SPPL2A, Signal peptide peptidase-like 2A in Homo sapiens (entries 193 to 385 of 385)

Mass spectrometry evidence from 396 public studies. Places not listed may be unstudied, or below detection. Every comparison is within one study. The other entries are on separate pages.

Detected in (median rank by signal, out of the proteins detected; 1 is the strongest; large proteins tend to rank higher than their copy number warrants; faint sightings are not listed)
• prostate cancer organoids	#4100 of 7100 (1 study)
• LS1034 cells	#4400 of 7900 (1 study)
• SW480 cells	#4600 of 8800 (2 studies, 4000 to 5200)
• HFFF-TERT fibroblasts (Homo sapiens with human cytomegalovirus)	#4300 of 7300 (1 study)
• 1321N1 cells	#5300 of 11000 (1 study)
• HEK293 cells	#4300 of 7200 (17 studies, middle half 2700 to 4700)
• 293T cells	#4400 of 7600 (1 study)
• jejunal mucosa	#4100 of 6400 (1 study)
• A549 cells (Homo sapiens with Human adenovirus C serotype 5)	#3800 of 5600 (1 study)
• intestinal organoid monolayers (Homo sapiens with microbial community)	#4100 of 6300 (1 study)
• U2OS cells	#4500 of 7600 (3 studies, 3100 to 5600)
• 293T cells (Homo sapiens with Severe acute respiratory syndrome coronavirus 2)	#4500 of 7600 (1 study)
• jejunal enterocytes	#4100 of 6200 (1 study)
• gastric cancer cell lines	#4500 of 7500 (1 study)
• K562 cells	#4500 of 7700 (3 studies, 4100 to 5000)
• urothelial cells	#4500 of 7500 (1 study)
• cancer cell lines	#4400 of 7300 (1 study)
• organotypic epidermis	#4300 of 6700 (1 study)
• MCF10A cells	#4700 of 8300 (2 studies, 4100 to 5400)
• IMR-90 cells	#4500 of 7500 (1 study)
• lung	#5200 of 9800 (2 studies, 4800 to 5600)
• MEG-01 cells	#4500 of 7400 (1 study)
• OPM-2 cells	#4700 of 8100 (1 study)
• urothelial cells (Homo sapiens with BK polyomavirus)	#4600 of 7500 (1 study)
• SU.86.86 cells	#4700 of 7900 (1 study)
• pericytes	#4300 of 6500 (1 study)
• SaOS-2 cells	#4500 of 7000 (1 study)
• prostate cancer cells	#4900 of 8400 (2 studies, 4700 to 5100)
• SK-N-BE(2) cells	#4100 of 6000 (1 study)
• PC-3 cells	#5100 of 9000 (1 study)
• HepG2 cells	#4900 of 8200 (6 studies, 3500 to 5700)
• fibroblasts (Homo sapiens with Murine respirovirus)	#4600 of 7300 (1 study)
• MCF7 and T47D cells	#4700 of 7400 (1 study)
• MDA-MB-468 cells	#5700 of 11000 (1 study)
• GAMG cells	#4400 of 6600 (1 study)
• T-ALL cells	#4700 of 7500 (1 study)
• LS180 cells	#5700 of 11000 (1 study)
• peripheral blood mononuclear cells	#4500 of 6600 (1 study)
• MD55A3 cells	#4800 of 7700 (1 study)
• HCT116 cells	#5100 of 8300 (7 studies, 2900 to 6500)
• pancreatic tumor	#5100 of 8200 (2 studies, 4900 to 5200)
• cultured breast cell line	#4700 of 6900 (1 study)
• N/TERT-1 keratinocytes	#4700 of 6900 (1 study)
• Hep3B2.1-7 cells	#4600 of 6600 (1 study)
• embryonic stem cells	#5400 of 9000 (3 studies, 3500 to 6500)
• Jurkat cells	#5300 of 8800 (2 studies, 4800 to 5900)
• MelJuSo cells	#4600 of 6700 (1 study)
• BT-20 cells	#5100 of 8100 (1 study)
• SH-SY5Y cells	#5200 of 8400 (5 studies, 2500 to 6500)
• COR-L24 cells	#5400 of 8500 (1 study)
• 1BR3-hTERT cells	#5000 of 7400 (1 study)
• RKO cells	#5000 of 7300 (1 study)
• LP-1 cells	#5300 of 8100 (1 study)
• SNU-C5 cells (Homo sapiens with Escherichia coli)	#5600 of 9100 (1 study)
• SEM cells	#5300 of 8100 (1 study)
• breast	#5100 of 7300 (1 study)
• embryoid bodies	#5700 of 9000 (1 study)
• SNU-C5 cells	#5500 of 8000 (1 study)
• cultured cancer cells	#5700 of 8300 (1 study)
• A549 cells (Homo sapiens with Influenza A virus)	#5800 of 8600 (1 study)
• trophectoderm-like cells	#5800 of 8600 (1 study)

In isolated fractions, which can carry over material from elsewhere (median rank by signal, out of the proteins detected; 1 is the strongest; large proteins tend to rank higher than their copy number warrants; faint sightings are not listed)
• A549 cells, late endosomes (Homo sapiens with Influenza A virus)	#78 of 7200 (1 study)
• A549 cells, early endosomes (Homo sapiens with Influenza A virus)	#290 of 7400 (1 study)
• myoblasts, membranes	#510 of 3000 (1 study)
• IMR-90 cells, lysosomes	#380 of 1300 (1 study)
• MRC-5 cells, membranes	#560 of 2800 (1 study)
• engineered vascular tissue, soluble extract	#1100 of 8100 (1 study)
• HEK293T cells, lysosomes	#760 of 2700 (1 study)
• MM.1S cells, cell surface	#810 of 2900 (1 study)
• glioblastoma cells, mitochondria-associated membranes	#1300 of 7500 (1 study)
• rhabdomyosarcoma cells, membranes	#1000 of 4500 (1 study)
• IMR-90 cells, insoluble fraction	#1300 of 7300 (1 study)
• engineered vascular tissue, ECM-enriched extract (guanidine)	#2000 of 7800 (1 study)

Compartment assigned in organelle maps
• endoplasmic reticulum (UniProt gives late endosome membrane and lysosome)	SGBS adipocytes
• lysosome	SGBS preadipocytes

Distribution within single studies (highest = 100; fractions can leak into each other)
• upper aerodigestive tract cancer cell lines 100, central nervous system cancer cell lines 87, bone cancer cell lines 64, prostate cancer cell lines 63, down to haematopoietic and lymphoid cancer cell lines 25
• hCMEC/D3 cells plasma membrane 100, HBMEC/ciB cells plasma membrane 68, hCMEC/D3 cells crude membranes 63, HBMEC/ciB cells crude membranes 45
• MCF7 cells 100, BT-549 cells 76, HCC70 cells 71, LCC2 cells 60, down to HCC1569 cells 39
• MCF7 cells 100, BT-20 cells 75, HCC1419 cells 75, T47D cells 67, down to HCC38 cells 55
• MDA-MB-453 cells 100, HCC1937 cells 79, BT-549 cells 71, SUM185PE cells 68, down to MDA-MB-231 cells 54
• foreskin fibroblasts 100, induced pluripotent stem cells 30, embryoid bodies 23
• foreskin fibroblasts 100, embryonic stem cells 61, embryoid bodies 54
• EBV B lymphoblastoid cells cell surface 100, REH cells cell surface 73, RS4;11 cells cell surface 55
• TALL-104 cells 100, COG-LL-317 cells 87, MOLT-16 cells 86, COG-LL-356h cells 85, down to Kasumi-2 cells 27
• TALL-104 cells 100, COG-LL-355h cells 70, COG-LL-356h cells 60, COG-LL-402h cells 59, down to NALM-6 cells 18
• CAL-33 cells 100, SK-N-AS cells 68, Jurkat cells 55, HEK293T cells 35
• pelvis 100, vertebra 62, skull 50
• stromal vascular fraction 100, adipocytes 33, white adipose tissue 33
• HuH-1 cells 100, PLC/PRF/5 cells 99, HuH-6 cells 96, Huh7 cells 70, down to SNU-387 cells 34
• HuH-1 cells 100, PLC/PRF/5 cells 98, Huh-6 cells 95, Huh7 cells 70, down to PH5CH-LTm cells 5

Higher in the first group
• gemcitabine (20 nM, 24 h) vs untreated [human A375 melanoma cells]: 1.9x (n=3)
• RTCB knockout vs non-targeting control, both pre-treated with interferon alpha [human A549 lung adenocarcinoma cells pre-treated with interferon alpha]: quantified only in RTCB KO (n=4)
• doxycycline-induced EWSR1-FLI1 knockdown vs untreated [human A673 Ewing sarcoma cells with doxycycline-inducible EWSR1-FLI1 shRNA]: 1.8x (n=3)
• osteogenic induction for 14 days vs growth medium (day 0), mock control cells [human ASC/TERT1 adipose-derived mesenchymal stem cells carrying an empty vector]: 2x (n=3)
• SARS-CoV-2 infection vs mock [primary human brain astrocytes cultured from healthy cortical tissue]: 1.3x (n=3)
• HIV-1 and SARS-CoV-2 co-infection vs mock [primary human brain astrocytes cultured from healthy cortical tissue]: 1.4x (n=3)
• triple-negative breast tumor vs matched adjacent non-tumor tissue [surgically resected breast tissue from patients with triple-negative breast cancer]: 2.2x (n=9)
• hESC-macrophage engraftment vs no macrophages, day 3 [engineered cardiac microtissues from human embryonic stem cell-derived cardiomyocytes and fibroblasts]: 1.6x (n=7)
• hESC-macrophage engraftment vs no macrophages, day 14 [engineered cardiac microtissues from human embryonic stem cell-derived cardiomyocytes and fibroblasts]: 1.9x (n=9)
• 1% O2 vs 20% O2 for 7 days [primary human coronary artery endothelial cells cultured for 7 days]: 3x (n=5)
• cortical organoids (IDMA medium) vs undifferentiated iPSCs [10-week cortical organoids differentiated from human induced pluripotent stem cells vs human induced pluripotent stem cells (UCLiOO017-A-1 line)]: quantified only in IDMA organoid (n=3)
• STM METTL3 inhibitor vs DMSO [cultured human cells]: 1.3x (n=4)
• conversion into adipocyte-like cells vs non-converted fibroblasts [normal human dermal fibroblasts cultured in vitro]: 2.7x (n=6)
• chloroquine vs untreated [human Hap1 cells]: 1.5x (n=2)
• gefitinib-resistant HCC827/GR vs parental HCC827 [human HCC827 lung adenocarcinoma cells]: 3.9x (n=3)
• TSPAN3 overexpression vs CD63 overexpression [extracellular vesicles from human HEK-293T cells]: 1.6x (n=3)
• serum-free substitute vs fetal bovine serum at seeding, 1 week culture [3D spheroids of primary human hepatocytes]: 1.7x (n=4)
• serum-free substitute vs fetal bovine serum at seeding, 3 weeks culture [3D spheroids of primary human hepatocytes]: 1.5x (n=4)
• Torin2 (24 h) vs DMSO [human HMC3 microglial cells]: 1.5x (n=3)
• PHD2 and GSTP1 double knockout vs control [human HT29 colorectal cancer cells]: 1.8x (n=3)
• dengue virus 2 infection vs mock, in empty-vector control cells [human Huh7.5 hepatoma cells transduced with lentivirus]: 2.5x (n=5)
• day 1 vs day 0 of neuronal differentiation [H9 human embryonic stem cells differentiating into induced neurons by NGN2 induction]: 1.7x (n=2)
• day 2 vs day 0 of neuronal differentiation [H9 human embryonic stem cells differentiating into induced neurons by NGN2 induction]: 1.7x (n=2)
• day 4 vs day 0 of neuronal differentiation [H9 human embryonic stem cells differentiating into induced neurons by NGN2 induction]: 1.3x (n=2)
• day 6 vs day 0 of neuronal differentiation [H9 human embryonic stem cells differentiating into induced neurons by NGN2 induction]: 1.3x (n=2)
• day 17 of differentiation vs day 0 [human induced pluripotent stem cells differentiated into keratinocytes in culture]: 2x (n=5)
• day 7 of differentiation vs day 0 iPSCs [human Ff-I01 iPSCs differentiated into hepatocyte-like cells in 2D culture]: 4.2x (n=3)
• day 9 of differentiation vs day 0 iPSCs [human Ff-I01 iPSCs differentiated into hepatocyte-like cells in 2D culture]: 5.2x (n=3)
• day 11 of differentiation vs day 0 iPSCs [human Ff-I01 iPSCs differentiated into hepatocyte-like cells in 2D culture]: 5.6x (n=3)
• day 13 of differentiation vs day 0 iPSCs [human Ff-I01 iPSCs differentiated into hepatocyte-like cells in 2D culture]: 7x (n=3); this study has 2 more such comparisons
• MYLIP knockdown vs non-targeting control [lysosomes isolated by Lyso-IP from human K562 CRISPRi cells (total lysosomal extract)]: 1.5x (n=3)
• 10 nM R1881 vs ethanol vehicle [human LNCaP cells grown in charcoal-stripped serum medium]: 2.2x (n=3)
• FGF2 (24 h) vs control [human MCF-7 breast cancer cells]: 1.5x (n=3)
• long-term estrogen-deprived (LTED) vs parental, both serum-starved and unstimulated [human MCF7 breast cancer cells]: 24x (n=3)
• long-term estrogen-deprived (LTED) cells in their own estrogen-free medium vs parental cells in normal medium [human MCF7 breast cancer cells]: 20x (n=3)
• long-term estrogen deprivation vs parental regular medium [human MCF7 breast cancer cells]: 21x (n=3)
• ONECUT2 induction with doxycycline vs uninduced [human NCI-H510 small cell lung cancer cells with doxycycline-inducible ONECUT2]: 1.6x (n=4)
• PRLX-93936 (500 nM, 10 h) vs DMSO [human PANC-1 pancreatic cancer cells]: 1.6x (n=3)
• RMC-7977 (168 h) vs DMSO [human PANC-1 pancreatic cancer cells]: 1.8x (n=3)
• signet ring carcinoma cells vs non-cancerous epithelial cells [laser-microdissected cells from formalin-fixed prostate tissue of a patient with signet ring cell carcinoma]: 3x (n=3)
• CTCF degradation by IAA (48 h) vs untreated [human SEM B-cell acute lymphoblastic leukemia cells carrying an auxin-inducible degron on CTCF]: 1.4x (n=3)
• differentiated vs undifferentiated, wild type [human SH-SY5Y neuroblastoma cells]: quantified only in Diff WT (n=3)
• differentiation for 10 days vs undifferentiated, wild type [human SH-SY5Y neuroblastoma cells]: 1.8x (n=3)
• abrocitinib 4 weeks vs before treatment, lesional skin [skin tape strips from adults with moderate-to-severe atopic dermatitis, abrocitinib arm]: 3.2x (n=11)
• PMA-differentiated M0 macrophages vs undifferentiated THP-1 monocytes [PMA-differentiated human THP-1 macrophages vs human THP-1 cells]: 1.6x (n=3)
• prostratin vs untreated [human U1 promonocytic cells latently infected with HIV-1]: 1.6x (n=3)
• etoposide-resistant WERI-ETOR vs parental WERI-RB1 [human WERI-RB1 retinoblastoma cells]: 2.3x (n=5)

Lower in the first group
• 22Rv1 prostate cancer cells vs benign RWPE-1 cells, both in MEM [human 22Rv1 prostate cancer cells vs human RWPE-1 benign prostate epithelial cells]: 2x (n=3)
• NS1 G184R vs NS1 G184 virus (dsRNA-binding mutant, F103/M106 background) [human A549 cells]: 1.6x (n=6)
• DZNep vs vehicle, mock-infected [primary normal human bronchial epithelial cells (NHBE) grown in culture]: 1.5x (n=6)
• SARS-CoV infection vs mock, both vehicle-treated [primary normal human bronchial epithelial cells (NHBE) grown in culture]: 1.6x (n=6)
• SARS-CoV-2 infection vs mock, both vehicle-treated [primary normal human bronchial epithelial cells (NHBE) grown in culture]: 1.7x (n=6)
• SARS-CoV-2 infection (24 h) vs mock [human Calu-3 cells]: 1.5x (n=3)
• 14 days of differentiation (PBS) vs undifferentiated [human neural stem cells differentiated in culture for 14 days vs human neural stem cells in culture]: 1.6x (n=3)
• 5 µM FRB44 vs untreated [patient-derived GNS166 glioma stem cells cultured as adherent neural stem cell cultures]: 1.6x (n=4)
• TSPAN2 overexpression vs CD63 overexpression [extracellular vesicles from human HEK-293T cells]: 4.8x (n=3)
• CRISTA (SMIM26) knockout vs scramble control [mitochondria isolated from human HEK293T cells]: 1.7x (n=4)
• MG132 vs DMSO in cysteine-free medium [human HEK293T cells]: 1.7x (n=4)
• iPSC 201B7 vs parental dermal fibroblasts [human induced pluripotent stem cells 201B7 vs human dermal fibroblasts HDF1388 in culture]: 2.9x (n=3)
• passage 0 vs day 17 of differentiation [human induced pluripotent stem cells differentiated into keratinocytes in culture]: 1.7x (n=5)
• day 7 of neuronal differentiation vs undifferentiated iPSCs [human KOLF2.1J iPSCs differentiated into neurons in culture]: 2.2x (n=5)
• day 10 of neuronal differentiation vs undifferentiated iPSCs [human KOLF2.1J iPSCs differentiated into neurons in culture]: 2.6x (n=5)
• day 14 of neuronal differentiation vs undifferentiated iPSCs [human KOLF2.1J iPSCs differentiated into neurons in culture]: 3x (n=5)
• day 21 of neuronal differentiation vs undifferentiated iPSCs [human KOLF2.1J iPSCs differentiated into neurons in culture]: 2.4x (n=5)
• day 28 of neuronal differentiation vs undifferentiated iPSCs [human KOLF2.1J iPSCs differentiated into neurons in culture]: 3.1x (n=5)
• ATP6V1E1 knockdown vs non-targeting control [lysosomes isolated by Lyso-IP from human K562 CRISPRi cells (total lysosomal extract)]: 1.6x (n=3)
• LNCaP prostate cancer cells vs benign RWPE-1 cells, both in MEM [human LNCaP prostate cancer cells vs human RWPE-1 benign prostate epithelial cells]: 1.8x (n=3)
• large cell neuroendocrine carcinoma vs adenocarcinoma [early-stage non-small cell lung cancer tumours]: 1.3x (n=10)
• TA shRNA knockdown vs wild type (10 days) [human MKL-1 Merkel cell carcinoma cells]: 1.7x (n=3)
• PC3 prostate cancer cells vs benign RWPE-1 cells, both in MEM [human PC3 prostate cancer cells vs human RWPE-1 benign prostate epithelial cells]: 4.6x (n=3)
• 12 h after enzymatic dissociation vs undissociated monolayer [human induced pluripotent stem cell-derived retinal pigment epithelium monolayers]: 1.3x (n=3)
• 48 h after enzymatic dissociation vs undissociated monolayer [human induced pluripotent stem cell-derived retinal pigment epithelium monolayers]: 1.7x (n=3)
• KSFM vs MEM culture medium in RWPE-1 cells [human RWPE-1 benign prostate epithelial cells]: 2.9x (n=3)
• retinoic acid then retinoic acid plus TPA in 10% FBS for 6 days vs undifferentiated [human SH-SY5Y neuroblastoma cells]: 3.6x (n=3)
• retinoic acid then retinoic acid plus TPA in 3% FBS for 6 days vs undifferentiated [human SH-SY5Y neuroblastoma cells]: 2.9x (n=3)
• TBXT-inhibiting DARPin D4 vs control DARPin E3_5, both with non-targeting sgRNA [human UM-Chor1 chordoma cells expressing Cas9]: 1.8x (n=3)
• TBXT-inhibiting DARPin D4 vs control DARPin E3_5, both with IGFBP3 knockout [human UM-Chor1 chordoma cells expressing Cas9]: 1.8x (n=3)
• CKD stage 3 vs healthy controls [urine of adult people]: 2.1x (n=6)
• CKD stage 5 vs healthy controls [urine of adult people]: 10x (n=6)
• CKD stage 5 vs CKD stage 1 [urine of adult people]: 5.5x (n=9)

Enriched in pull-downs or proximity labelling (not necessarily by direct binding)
• TMEM192-HA Lyso-IP of wild type cells vs cells without HA tag [anti-HA Lyso-IP from human ARPE19 cells]: quantified only in wild type (n=4)
• x-alk-TA probe with UV vs without UV [neutravidin pull-downs of clicked probe-labeled proteins from human epithelial cancer cells]: quantified only in x-alk-TA UV (n=4)
• TMEM192-3xHA vs TMEM192-2xFLAG IP, in parental cells [lysosome immunoprecipitations from human 293T cells expressing tagged TMEM192]: 4.6x (n=4)
• TMEM192-3xHA vs TMEM192-2xFLAG IP, in TECPR2 mutant cells [lysosome immunoprecipitations from human 293T cells expressing tagged TMEM192]: quantified only in MUT HA LysoIP (n=4)
• with hydroxylamine vs without hydroxylamine [acyl-biotin exchange pull-downs from human HEK293T cells]: 8.8x (n=2)
• endocytosed biotinylated capture vs control capture, hypoxia [streptavidin pull-downs from patient-derived glioblastoma culture U3047MG]: 14x (n=3)
• surface-biotinylated capture vs control capture, hypoxia [streptavidin pull-downs from patient-derived glioblastoma culture U3017MG]: 7.7x (n=3)
• endocytosed biotinylated capture vs control capture, hypoxia [streptavidin pull-downs from patient-derived glioblastoma culture U3017MG]: 23x (n=3)
• 3D spheres enriched for cancer stem cells vs adherent 2D culture [primary high-grade serous ovarian cancer cells derived from patient ascites and cultured ex vivo]: 2.5x (n=10)
• HA-FLAG-CCNF pull-down vs HA-FLAG-TBC1D7 pull-down [anti-HA pull-downs from human SH-SY5Y cells stably expressing HA-FLAG-tagged proteins]: 310x (n=3)
• OB-b3 probe (1 µM) vs null probe (20 µM) [biotin-azide Neutravidin pull-downs of photo-crosslinked probe-labelled proteins from human SJSA-1 cells]: quantified only in OB-b3 probe (n=4)
• OP-1 probe (10 µM) vs null probe (20 µM) [biotin-azide Neutravidin pull-downs of photo-crosslinked probe-labelled proteins from human SJSA-1 cells]: quantified only in OP-1 probe (n=4)
• surface-biotinylated capture vs control capture, hypoxia [streptavidin pull-downs from human U87MG glioma cells]: 7.6x (n=3)
• endocytosed biotinylated capture vs control capture, hypoxia [streptavidin pull-downs from human U87MG glioma cells]: 29x (n=3)

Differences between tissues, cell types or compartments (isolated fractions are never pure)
• late vs early endosomes, infected without amphotericin B [Homo sapiens A549 cells]: 4.1x higher (n=3)
• primary adipocytes vs stromal vascular fraction [Homo sapiens]: 2.6x lower (n=7)
• milk fat globule membrane fraction vs intact milk fat globules [washed milk fat globules from human breast milk]: 3.3x higher (n=12)
• fibroblasts vs iPSCs [Homo sapiens]: 3.4x higher (n=3)
• foreskin fibroblasts vs H9 embryonic stem cells [Homo sapiens]: 1.6x higher (n=3)
• foreskin fibroblasts vs HS980 embryonic stem cells [Homo sapiens]: 1.4x higher (n=3)
• hepatic stellate cells vs hepatocytes [Homo sapiens]: 4.2x higher (n=3)
• skull vs pelvis [Homo sapiens]: 2x lower (n=15)
• whole adipose tissue vs stromal vascular fraction [Homo sapiens]: 2.7x lower (n=7)